Metabolites identified in feces of zoo-housed brown bears (Ursus arctos)

Feces from brown bears at a zoo were collected fresh, held anaerobically in buffered saline, and analysed by untargeted liquid chromatography–tandem mass spectrometry. Compounds were named by matching fragment spectra to libraries. Brown bears are omnivores, so their stool carries plant-derived compounds as well as host bile products and microbial metabolites.

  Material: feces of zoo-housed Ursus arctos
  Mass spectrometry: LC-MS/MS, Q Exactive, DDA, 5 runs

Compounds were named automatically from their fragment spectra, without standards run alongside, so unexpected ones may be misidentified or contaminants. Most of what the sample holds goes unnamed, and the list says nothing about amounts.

Arginine: identified in 5 of 5 runs; Indolelactic acid: identified in 5 of 5 runs; Pantothenic acid: identified in 5 of 5 runs; Glutamic acid: identified in 4 of 5 runs; pyroGlu-Pro: identified in 4 of 5 runs; Tyrosyl-proline: identified in 3 of 5 runs; 12-Ketolithocholic acid: identified in 2 of 5 runs; Asp-Phe: identified in 2 of 5 runs; Citrulline: identified in 2 of 5 runs; Deoxymugineic acid: identified in 2 of 5 runs; Glycocholic acid: identified in 2 of 5 runs; Glycoursodeoxycholic acid: identified in 2 of 5 runs; Lithocholic acid: identified in 2 of 5 runs.
Methionine: identified in 2 of 5 runs; N-Acetylglutamic acid: identified in 2 of 5 runs; N1-Acetylspermidine: identified in 2 of 5 runs; N8-Acetylspermidine: identified in 2 of 5 runs; Phenylacetylglycine: identified in 2 of 5 runs; Tetrahydroharman-3-carboxylic acid: identified in 2 of 5 runs; Trp-Phe: identified in 2 of 5 runs; Tyrosine: identified in 2 of 5 runs; Valylproline: identified in 2 of 5 runs.

Glycoursodeoxycholic acid stands out: ursodeoxycholic acid was first described in bear bile and is abundant in bears. Plant-derived compounds such as loliolide and deoxymugineic acid, an iron-binding compound made by grasses, point to plant material in the diet. Acetylated polyamines and indolelactic acid reflect gut bacterial metabolism.